## BUB3.1 (Mitotic checkpoint protein BUB3.1), Arabidopsis thaliana [Q9LJN8]

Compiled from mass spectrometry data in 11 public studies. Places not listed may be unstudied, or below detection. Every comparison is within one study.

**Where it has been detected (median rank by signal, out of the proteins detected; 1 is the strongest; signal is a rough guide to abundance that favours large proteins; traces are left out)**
• embryo: #1000 of 1900 (1 study)
• seedling: #2900 of 6100 (4 studies, 1800 to 4100)
• root: #3000 of 4800 (3 studies, 2300 to 3800)
• seed: #4700 of 7800 (1 study)
• whole plant: #5100 of 7700 (2 studies, 3300 to 6900)

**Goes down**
• carbon starvation vs control with carbon, in Arabidopsis thaliana Col-0 plants: 1.6-fold (n=4)
• carbon starvation vs control with carbon, in atg5 knockout, in Arabidopsis thaliana plants: 3.8-fold (n=4)
• nitrogen starvation vs control with nitrogen, in atg8 nine-gene mutant, in Arabidopsis thaliana plants: 1.7-fold (n=4)